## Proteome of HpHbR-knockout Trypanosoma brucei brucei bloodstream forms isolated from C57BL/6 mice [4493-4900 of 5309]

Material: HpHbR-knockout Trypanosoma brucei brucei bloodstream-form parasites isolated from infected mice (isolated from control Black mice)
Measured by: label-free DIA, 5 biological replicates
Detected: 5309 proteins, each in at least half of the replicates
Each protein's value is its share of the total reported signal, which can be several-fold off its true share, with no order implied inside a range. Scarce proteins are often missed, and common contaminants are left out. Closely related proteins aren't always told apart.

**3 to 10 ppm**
Apoa4 – Apolipoprotein A-IV from Mus musculus
Cfp – Properdin from Mus musculus
Fetub – Fetuin-B from Mus musculus
JBP2 – Bifunctional helicase and thymine dioxygenase JBP2 from Trypanosoma brucei
Orm1 – Alpha-1-acid glycoprotein 1 from Mus musculus
Rb1cc1 – RB1-inducible coiled-coil protein 1 from Mus musculus
Tb09.v4.0014 – Uncharacterized protein from Trypanosoma brucei
Tb10.v4.0038 – DNA damage repair protein, putative, chrX additional, unordered contigs
Tb11.0320 – REH2 DRSM domain-containing protein from Trypanosoma brucei
Tb11.v5.0210 – adenosine transporter, putative
Tb11.v5.0245 – protein kinase, putative
Tb11.v5.0249 – protein kinase, putative
Tb11.v5.0268 – 60S ribosomal protein-like, putative
Tb11.v5.0303 – pdz domain containing protein, putative
Tb11.v5.0481 – U3 snoRNA-associated protein UTP11, putative
Tb11.v5.0680 – hypothetical protein, conserved
Tb11.v5.0716 – hypothetical protein, conserved
Tb11.v5.0765 – N-acetylglucosaminyl-phosphatidylinositol biosynthetic protein, putative
Tb11.v5.0963 – Uncharacterised ACR, YggU family COG1872, putative
Tb11.v5.0965 – ATP-dependent DEAH-box RNA helicase, putative
Tb11.v5.1050 – DNA polymerase kappa, putative
Tb927.1.1120 – ribosomal RNA-processing protein 8, putative from Trypanosoma brucei
Tb927.1.1330 – Mitochondrial Editosome-like Complex TUTase from Trypanosoma brucei
Tb927.1.1340 – Quinonprotein alcohol dehydrogenase-like protein, putative from Trypanosoma brucei
Tb927.1.1790 – PIN domain-containing protein from Trypanosoma brucei
Tb927.1.1890 – Replication Factor C Subunit 1-related protein from Trypanosoma brucei
Tb927.1.1930 – phosphatidylinositol 3-kinase, putative from Trypanosoma brucei
Tb927.1.2990 – kinetoplast ribosomal PPR-repeat containing protein 2 from Trypanosoma brucei
Tb927.1.3070 – Uncharacterized protein from Trypanosoma brucei
Tb927.1.3940 – Uncharacterized protein from Trypanosoma brucei
Tb927.1.4730 – Ribonuclease H2 non-catalytic subunit (Ylr154p-like), putative from Trypanosoma brucei
Tb927.1.4800 – Uncharacterized protein from Trypanosoma brucei
Tb927.1.830 – hypothetical protein, conserved
Tb927.10.10410 – DNA replication licensing factor MCM8, putative
Tb927.10.10690 – CEP19-like protein, putative
Tb927.10.10780 – hypothetical protein, conserved
Tb927.10.11000 – hypothetical protein, conserved
Tb927.10.11570 – hypothetical protein, conserved
Tb927.10.11840 – WD domain, G-beta repeat, putative
Tb927.10.11960 – Serine/threonine-protein phosphatase 1 regulatory subunit, putative
Tb927.10.12020 – recA bacterial DNA recombination protein, putative
Tb927.10.12050 – LSU ribosomal protein, mitochondrial, putative
Tb927.10.12320 – hypothetical protein
Tb927.10.12400 – membrane transporter protein, putative
Tb927.10.12640 – chaperone protein DnaJ, putative
Tb927.10.12830 – N-acetyltransferase 3, putative
Tb927.10.12950 – Basal body protein
Tb927.10.13120 – mitochondrial carrier protein
Tb927.10.13230 – hypothetical protein, conserved
Tb927.10.13380 – Origin recognition complex subunit 4-like protein
Tb927.10.13900 – Nucleotide sugar transporter 1
Tb927.10.14210 – TFIIH basal transcription factor subunit
Tb927.10.14480 – hypothetical protein, conserved
Tb927.10.14640 – Rtf2 RING-finger, putative
Tb927.10.14860 – NADH-ubiquinone oxidoreductase B14 subunit
Tb927.10.15140 – hypothetical protein, conserved
Tb927.10.15150 – DNA-directed RNA polymerase III subunit C11, putative
Tb927.10.15160 – hypothetical protein, conserved
Tb927.10.15210 – nuclear cap binding complex subunit CBP30
Tb927.10.15300 – Calcium/calmodulin-dependent protein kinase kinase, putative
Tb927.10.15500 – SNARE protein, putative
Tb927.10.15680 – hypothetical protein, conserved
Tb927.10.16040 – oxidoreductase-protein, putative
Tb927.10.1680 – histone deacetylase 1
Tb927.10.1960 – hypothetical protein, conserved
Tb927.10.2030 – Pentatricopeptide repeat protein (PPR), putative
Tb927.10.2230 – NADPH:adrenodoxin oxidoreductase, mitochondrial, putative
Tb927.10.250 – hypothetical protein, conserved
Tb927.10.3530 – hypothetical protein, conserved
Tb927.10.4230 – hypothetical protein, conserved
Tb927.10.4400 – hypothetical protein, conserved
Tb927.10.4540 – ARP2/3 complex subunit, putative
Tb927.10.4670 – hypothetical protein, conserved
Tb927.10.4720 – Ankyrin repeats (many copies), putative
Tb927.10.5110
Tb927.10.5120
Tb927.10.5170 – XPC-binding domain containing protein, putative
Tb927.10.5440 – RNA editing endoribonuclease
Tb927.10.5470 – hypothetical protein, conserved
Tb927.10.6210 – TPR repeat, putative
Tb927.10.6380 – ring finger containing protein
Tb927.10.6480 – hypothetical protein, conserved
Tb927.10.6530 – Dolichyl-P-Man:Man(5)GlcNAc(2)-PP-dolichyl alpha-1,3-mannosyltransferase
Tb927.10.6600 – Kinetoplastid kinetochore protein 23
Tb927.10.6790 – Gamma-tubulin complex component 3-like protein
Tb927.10.7070 – small nuclear RNA-activating protein
Tb927.10.7080 – ATP-dependent DEAD/H RNA helicase, putative
Tb927.10.710 – hypothetical protein, conserved
Tb927.10.770 – RF-1 domain containing protein, putative
Tb927.10.7800 – cop9 signalosome complex subunit, putative
Tb927.10.7830 – hypothetical protein, conserved
Tb927.10.8150 – Bromodomain factor 1
Tb927.10.8690 – TIGR00269 family protein, putative
Tb927.10.870 – Furrow 1 protein
Tb927.10.8800 – SUMO-interacting motif-containing protein
Tb927.10.8990 – hypothetical protein, conserved
Tb927.10.9380 – SEP domain/UBX domain containing protein, putative
Tb927.10.9590 – hypothetical protein, conserved
Tb927.10.9760 – alternative oxidase
Tb927.10.9850 – amino acid transporter, putative
Tb927.10.990 – Enriched in surface-labeled proteome protein 6
Tb927.10.9950 – hypothetical protein, conserved
Tb927.11.10080 – LSU ribosomal protein, mitochondrial, putative
Tb927.11.10390 – hypothetical protein, conserved
Tb927.11.10710 – WD40 repeat-containing protein
Tb927.11.10840 – hypothetical protein, conserved
Tb927.11.10930 – tubulin delta chain
Tb927.11.11020 – vacuolar protein sorting-associated protein VPS8, putative
Tb927.11.11030 – exosome-associated protein 4
Tb927.11.11120 – hypothetical protein, conserved
Tb927.11.11580 – hypothetical protein, conserved
Tb927.11.11870 – Mitoribosomal SSU assembly factor 23
Tb927.11.12030 – WD40 repeat-containing protein
Tb927.11.12290 – hypothetical protein, conserved
Tb927.11.12310 – cdc2-related kinase 12
Tb927.11.1250 – Mitochondrial SSU ribosomal protein, putative
Tb927.11.13320 – hypothetical protein, conserved
Tb927.11.13370 – hypothetical protein, conserved
Tb927.11.13600 – DnaJ domain containing protein, putative
Tb927.11.13660 – hypothetical protein, conserved
Tb927.11.14050 – hypothetical protein, conserved
Tb927.11.14110 – TFIIH basal transcription factor subunit
Tb927.11.14270 – STE group serine/threonine-protein kinase, putative
Tb927.11.14495 – hypothetical protein
Tb927.11.14650 – SUMO-interacting motif-containing protein
Tb927.11.14770 – hypothetical protein, conserved
Tb927.11.14920 – hypothetical protein, conserved
Tb927.11.1550 – XRN 5'-3' exonuclease N-terminus, putative
Tb927.11.15890 – hypothetical protein, conserved
Tb927.11.16000 – exonuclease, putative
Tb927.11.16170 – hypothetical protein, conserved
Tb927.11.16240 – RING-variant domain containing protein, putative
Tb927.11.16250 – PIN domain containing protein, putative
Tb927.11.1640 – Stumpy formation signalling pathway protein, putative
Tb927.11.16440 – Transmembrane protein 18, putative
Tb927.11.16560 – Nucleotide sugar transporter 2
Tb927.11.16840 – hypothetical protein, conserved
Tb927.11.16870 – NADH-ubiquinone oxidoreductase B8 subunit
Tb927.11.2000 – Jumonji domain protein 2
Tb927.11.2010 – hypothetical protein, conserved
Tb927.11.20730 – glycerophosphoryl diester phosphodiesterase, putative
Tb927.11.2220 – Mitoribosomal SSU assembly factor 17
Tb927.11.2560 – hypothetical protein, conserved
Tb927.11.2640 – Nucleolar protein 53
Tb927.11.2800 – hypothetical protein, conserved
Tb927.11.2880 – kinesin, putative
Tb927.11.2920 – glycerolphosphate mutase, putative
Tb927.11.2960 – PRP19-related complex protein 5
Tb927.11.3090 – LisH domain-containing protein FOPNL, putative
Tb927.11.3520 – Acyl CoA binding protein, putative
Tb927.11.3870 – katanin, putative
Tb927.11.4100 – variant surface glycoprotein (VSG), putative
Tb927.11.430 – hypothetical protein, conserved
Tb927.11.4510 – Sister chromatid cohesion C-terminus, putative
Tb927.11.4650 – kinetoplast ribosomal PPR-repeat containing protein 13, Mitochondrial ribosomal protein L52
Tb927.11.470 – TFIIB-related factor BRF1, B-related factor 1
Tb927.11.480 – small GTP-binding protein domain containing protein, putative
Tb927.11.4940 – AAA ATPase, putative
Tb927.11.5070 – GPI ethanolamine phosphate transferase 3, putative
Tb927.11.5130 – hypothetical protein, conserved
Tb927.11.5470 – hypothetical protein, conserved
Tb927.11.5580 – hypothetical protein, conserved
Tb927.11.5610 – Rab-GTPase-TBC domain containing protein, putative
Tb927.11.5660 – hypothetical protein, conserved
Tb927.11.580 – lipid-like atypical dual specificity phosphatase, putative
Tb927.11.5860 – AGC/RSK family serine/threonine kinase, putative
Tb927.11.5990 – Mitoribosomal LSU assembly factor 4
Tb927.11.6040 – Nodulin-like, putative
Tb927.11.6560 – Centriole protein POC11, putative
Tb927.11.6720 – mRNA cap guanine-N7 methyltransferase, putative
Tb927.11.6930 – Sec20, putative
Tb927.11.7010 – Calcium/calmodulin-dependent protein kinase kinase, putative
Tb927.11.7030 – Rad51, putative
Tb927.11.7540 – electron-transfer-flavoprotein, alpha polypeptide, putative
Tb927.11.7620 – MSP-A, putative
Tb927.11.7800 – hypothetical protein, conserved
Tb927.11.8040 – LSU ribosomal protein, mitochondrial, putative
Tb927.11.910 – hypothetical protein, conserved
Tb927.11.9200 – methyltransferase domain containing protein, putative
Tb927.11.9295 – hypothetical protein
Tb927.11.9450 – cyclophilin type peptidyl-prolyl cis-trans isomerase, putative
Tb927.11.960 – ATPase, putative
Tb927.11.9680 – hypothetical protein, conserved
Tb927.11.970 – hypothetical protein, conserved
Tb927.2.2060 – variant surface glycoprotein (VSG)-related, putative
Tb927.2.2180 – ribosomal RNA processing protein 41B
Tb927.2.2210 – hypothetical protein, conserved
Tb927.2.2530 – hypothetical protein, conserved
Tb927.2.3160 – Gar1/Naf1 RNA binding region, putative
Tb927.2.3370 – UDP-Gal or UDP-GlcNAc-dependent glycosyltransferase, putative
Tb927.2.4000 – zinc finger protein, C2H2 type, putative
Tb927.2.4020 – NEDD8-activating enzyme E1 regulatory subunit, putative
Tb927.2.4420 – MIZ/SP-RING zinc finger, putative
Tb927.2.4560 – Rab-GTPase-TBC domain containing protein, putative
Tb927.2.5210 – beta-ketoacyl-ACP reductase
Tb927.2.5900 – hypothetical protein, conserved
Tb927.2.5930 – hypothetical protein, conserved
Tb927.3.1310 – hypothetical protein, conserved
Tb927.3.1390 – LMBR1-like membrane protein, putative
Tb927.3.1500 – variant surface glycoprotein (VSG)-related, putative
Tb927.3.1730 – translation elongation factor P, putative
Tb927.3.1860 – SET domain protein 30
Tb927.3.2000 – RNA-binding protein, putative
Tb927.3.2130 – RNA pseudouridylate synthase, putative
Tb927.3.2240 – BRO1-like domain containing protein, putative
Tb927.3.2290 – chaperone protein DnaJ, putative
Tb927.3.2300 – DNL zinc finger, putative
Tb927.3.2630 – hypothetical protein, conserved
Tb927.3.2740 – hypothetical protein, conserved
Tb927.3.2780 – hypothetical protein, conserved
Tb927.3.3050 – kinetoplast ribosomal PPR-repeat containing protein 20
Tb927.3.3080 – Serine/threonine-protein kinase NEK6, putative
Tb927.3.3140 – hypothetical protein, conserved
Tb927.3.3380 – TFIIF-stimulated CTD phosphatase, putative
Tb927.3.3550 – hypothetical protein, conserved
Tb927.3.3880 – hypothetical protein, conserved
Tb927.3.3950 – hypothetical protein, conserved
Tb927.3.4340 – diphthamide synthesis protein, putative
Tb927.3.4440 – hypothetical protein, conserved
Tb927.3.4550 – kinetoplast ribosomal PPR-repeat containing protein 6
Tb927.3.4570 – N-acetylglucosamyl transferase component GPI1, putative
Tb927.3.4740 – NAD-dependent glycerol-3-phosphate dehydrogenase N-terminus, putative
Tb927.3.5030 – KU70 protein
Tb927.3.5110 – hypothetical protein, conserved
Tb927.3.5220 – hypothetical protein, conserved
Tb927.3.5230 – DNA repair protein, putative
Tb927.3.5360 – FHA domain containing protein, putative
Tb927.3.5590 – hypothetical protein, conserved
Tb927.3.710 – RING-variant domain containing protein, putative
Tb927.3.870 – Histone RNA hairpin-binding protein RNA-binding domain containing protein, putative
Tb927.4.1120 – hypothetical protein, conserved
Tb927.4.1480 – DNA cross-link repair protein pso2/snm1
Tb927.4.1520 – Simiate family protein, putative
Tb927.4.1730 – Nucleus and spindle associated protein 4
Tb927.4.1780 – hypothetical protein, conserved
Tb927.4.2150 – hypothetical protein, conserved
Tb927.4.2790 – kinetoplast ribosomal PPR-repeat containing protein 12
Tb927.4.3030 – mediator of rna polymerase ii transcription subunit 2
Tb927.4.3830 – hypothetical protein, conserved
Tb927.4.4030 – CCCH zinc finger in TRM13 protein/U11-48K-like CHHC zinc finger/Methyltransferase TRM13, putative
Tb927.4.4070 – mevalonate kinase, putative
Tb927.4.4240 – hypothetical protein, conserved
Tb927.4.4330 – ApaH-like phosphatase ALPH2, putative
Tb927.4.4500 – hypothetical protein, conserved
Tb927.4.4510 – protein phosphatase 2C, putative
Tb927.4.4590 – AGC family serine/threonine kinase, putative
Tb927.4.460 – Alkylated DNA repair protein (alkB homolog), putative
Tb927.4.4600 – mitochondrial ribosomal protein l43
Tb927.4.4760 – Cullin 6, putative
Tb927.4.690 – geranylgeranyl transferase type II beta subunit, putative
Tb927.5.1030 – Iron-sulfur assembly protein 2
Tb927.5.1380 – hypothetical protein
Tb927.5.1760 – Isoprenylcysteine alpha-carbonyl methylesterase, putative
Tb927.5.1890 – hypothetical protein, conserved
Tb927.5.1920 – coiled-coil domain-containing protein 13, putative
Tb927.5.1980 – Galactose oxidase, central domain/Kelch motif containing protein, putative
Tb927.5.2400 – Peptidase C19, ubiquitin carboxyl-terminal hydrolase, putative
Tb927.5.2420 – NOL1/NOP2/sun family, putative
Tb927.5.2510 – hypothetical protein, conserved
Tb927.5.2650 – D-arabinono-1,4-lactone oxidase, L-galactonolactone oxidase
Tb927.5.2760 – UDP-Gal or UDP-GlcNAc-dependent glycosyltransferase, putative
Tb927.5.3110 – Mitochondrial ribosomal protein L49
Tb927.5.3270 – Autophagy protein Apg6, putative
Tb927.5.3310 – hypothetical protein, conserved
Tb927.5.3410 – Mitochondrial ribosomal protein L9
Tb927.5.3500 – SET domain protein 16
Tb927.5.3590 – Putative zinc finger motif, C2HC5-type/ASCH domain containing protein, putative
Tb927.5.3640 – Mitochondrial SSU ribosomal protein, putative
Tb927.5.3650 – zinc finger protein, FYVE/PHD-type, putative
Tb927.5.3910 – small nuclear RNA-activating protein
Tb927.5.4080 – hypothetical protein, conserved
Tb927.5.920 – rhodanese-like domain containing protein, putative
Tb927.5.980 – 2OG-Fe(II) oxygenase superfamily, putative
Tb927.6.1130 – hypothetical protein, conserved
Tb927.6.1170 – Aph-1 protein, putative
Tb927.6.1560 – hypothetical protein, conserved
Tb927.6.1580 – polynucleotide kinase 3'-phosphatase, putative
Tb927.6.1620 – Zn-finger in Ran binding protein and others, putative
Tb927.6.1630 – mitochondrial carrier protein, putative
Tb927.6.1740 – Sad1 / UNC-like C-terminal, putative
Tb927.6.1890 – hypothetical protein, conserved
Tb927.6.1930 – SAM domain (Sterile alpha motif), putative
Tb927.6.2040 – nitrate reductase, putative
Tb927.6.2450 – Protein kinase B, putative
Tb927.6.2660 – hypothetical protein, conserved
Tb927.6.3410 – hypothetical protein, conserved
Tb927.6.3460 – hypothetical protein, conserved
Tb927.6.3520 – Uncharacterised ACR, YagE family COG1723, putative
Tb927.6.4100 – hypothetical protein, conserved
Tb927.6.4200 – LSU ribosomal protein, mitochondrial, putative
Tb927.6.4250 – hypothetical protein, conserved
Tb927.6.4420 – tRNA (Guanine-1)-methyltransferase, putative
Tb927.6.4820 – chromosomal passenger complex protein 1
Tb927.6.560 – cysteine peptidase C (CPC), CPC cysteine peptidase, Clan CA, family C1, Cathepsin B-like
Tb927.6.580 – hypothetical protein, conserved
Tb927.6.880 – conserved protein
Tb927.7.1090 – DNA repair protein RAD5, putative
Tb927.7.1180 – RNA-binding protein, putative
Tb927.7.1450 – Conserved hypothetical ATP binding protein, putative
Tb927.7.1480 – hypothetical protein, conserved
Tb927.7.1490 – hypothetical protein, conserved
Tb927.7.1510 – pseudouridylate synthase I, putative
Tb927.7.1640 – Mitoribosomal LSU assembly factor 1
Tb927.7.1660 – hypothetical protein, conserved
Tb927.7.1840 – zinc finger protein, putative
Tb927.7.2220 – hypothetical protein, conserved
Tb927.7.2280 – hypothetical protein, conserved
Tb927.7.2610 – hypothetical protein, conserved
Tb927.7.3120 – small nuclear ribonucleoprotein SmD1, SmD-1 like small nuclear ribonucleoprotein
Tb927.7.3280 – Mitochondrial initiation factor 2
Tb927.7.3670 – TrkA-N domain containing protein, putative
Tb927.7.3960 – Mitochondrial ribosomal protein L16
Tb927.7.4130 – hypothetical protein, conserved
Tb927.7.4370 – Spef1-associated factor 1
Tb927.7.4400 – inositol hexakisphosphate kinase
Tb927.7.4580 – Cornifin (SPRR) family, putative
Tb927.7.4880 – hypothetical protein, conserved
Tb927.7.5330 – hypothetical protein, conserved
Tb927.7.5440 – hypothetical protein, conserved
Tb927.7.6190 – Ring finger domain containing protein, putative
Tb927.7.6250 – Centrosomal protein of 120 kDa, putative
Tb927.7.6560 – hypothetical protein, conserved
Tb927.7.6720 – hypothetical protein, conserved
Tb927.7.6760 – hypothetical protein, conserved
Tb927.7.6930 – ATPase, putative
Tb927.7.6960 – ubiquitin-conjugating enzyme E2, putative
Tb927.7.7380 – u6 snrna-associated sm-like protein lsm3
Tb927.7.7490 – Zinc finger, C3HC4 type (RING finger), putative
Tb927.7.810 – hypothetical protein, conserved
Tb927.7.870 – hypothetical protein, conserved
Tb927.8.1020 – 6-phosphofructo-2-kinase/fructose-2,6-biphosphatase, putative
Tb927.8.1070 – hypothetical protein, conserved
Tb927.8.1670 – Serine/threonine-protein kinase NEK14, putative
Tb927.8.1690 – Serine/threonine-protein kinase NEK14, putative
Tb927.8.1820 – sterol carrier protein, putative, nonspecific lipid-transfer protein, putative
Tb927.8.1850 – mitochondrial calcium uptake 1
Tb927.8.1880 – LSU ribosomal protein, mitochondrial, putative
Tb927.8.1910 – acetylornithine deacetylase, putative, metallo-peptidase, Clan MH, Family M18
Tb927.8.1970 – hypothetical protein, conserved
Tb927.8.2140 – hypothetical protein, conserved
Tb927.8.2400 – hypothetical protein, conserved
Tb927.8.2670 – Putative S-adenosyl-L-methionine-dependent methyltransferase, putative
Tb927.8.2710 – SET domain protein 22
Tb927.8.2830 – Kinetoplastid kinetochore protein 25
Tb927.8.3080 – hypothetical protein, conserved
Tb927.8.3170 – kinetoplast ribosomal PPR-repeat containing protein 9
Tb927.8.3180 – Protein of unknown function (DUF3250), putative
Tb927.8.3270 – hypothetical protein
Tb927.8.3300 – Mitoribosomal LSU assembly factor 12
Tb927.8.3600 – hypothetical protein, conserved
Tb927.8.3700 – hypothetical protein, conserved
Tb927.8.3850 – PSP1 C-terminal conserved region, putative
Tb927.8.3960 – hypothetical protein, conserved
Tb927.8.4440 – mitochondrial carrier protein
Tb927.8.4600 – Zinc finger, C3HC4 type (RING finger), putative
Tb927.8.4660 – hypothetical protein, conserved
Tb927.8.4800 – WD40 repeat-containing protein
Tb927.8.5100 – hypothetical protein, conserved
Tb927.8.540 – N-terminal region of Chorein, a TM vesicle-mediated sorter, putative
Tb927.8.5560 – NADH dehydrogenase (ubiquinone) 1 beta subcomplex subunit, putative
Tb927.8.5680 – Pyridoxal-dependent decarboxylase conserved domain containing protein, putative
Tb927.8.5800 – hypothetical protein, conserved
Tb927.8.5970 – Cullin 5, putative
Tb927.8.6300 – hypothetical protein, conserved
Tb927.8.6530 – SET domain protein 24
Tb927.8.6840 – mismatch repair protein MLH1
Tb927.8.7255 – unspecified product
Tb927.8.7560 – CorA-like Mg2+ transporter protein, putative
Tb927.8.780 – hypothetical protein, conserved
Tb927.8.8270 – hypothetical protein, conserved
Tb927.8.840 – hypothetical protein, conserved
Tb927.9.10150 – hypothetical protein, conserved
Tb927.9.10170 – anaphase-promoting complex subunit 11
Tb927.9.10670 – bardet-biedl syndrome 1 protein
Tb927.9.10970 – Serine peptidase, Clan SC, Family S09X
Tb927.9.11120 – Chromosome passenger complex (CPC) protein INCENP N terminal, putative
Tb927.9.11300 – Mitochondrial ribosomal protein S17
Tb927.9.11510 – hypothetical protein, conserved
Tb927.9.11810 – membrane transporter protein, putative
Tb927.9.11900 – Mitoribosomal SSU assembly factor 36
Tb927.9.11930 – DNA-repair protein, putative
Tb927.9.11960 – hypothetical protein, conserved
Tb927.9.13130 – pseudouridine synthase, putative
Tb927.9.13350 – hypothetical protein, conserved
Tb927.9.14040 – short-chain dehydrogenase, putative
Tb927.9.14050 – Mitoribosomal LSU assembly factor 18
Tb927.9.14280 – hypothetical protein, conserved
Tb927.9.14330 – mismatch repair protein PMS1, putative
Tb927.9.15240 – ATP11 protein, putative
Tb927.9.15290 – CHAT domain containing protein, putative
Tb927.9.15650 – hypothetical protein
Tb927.9.1660 – hypothetical protein, conserved
Tb927.9.2100 – hypothetical protein, conserved
Tb927.9.4050 – Ring finger domain/Zn-finger in ubiquitin-hydrolases and other protein, putative
Tb927.9.4290 – hypothetical protein, conserved
Tb927.9.4660 – hypothetical protein, conserved
Tb927.9.4930 – divalent cation transporter, putative
Tb927.9.6510 – Mitochondrial SSU ribosomal protein, putative
Tb927.9.6710 – kynurenine 3-monooxygenase, putative
Tb927.9.7060 – hypothetical protein, conserved
Tb927.9.7170 – Mitochondrial ribosomal protein L47
Tb927.9.7190 – Trans-2-enoyl-ACP reductase 1, putative
Tb927.9.7210 – mitochondrial exoribonuclease DSS-1
Tb927.9.7820 – KKT-interacting protein 11
Tb927.9.8250 – atypical dual specificity phosphatase, putative
Tb927.9.9160 – hypothetical protein, conserved
Tb927.9.9310 – Mitoribosomal SSU assembly factor 3
Tb927.9.9730 – Flagellar pocket protein FP45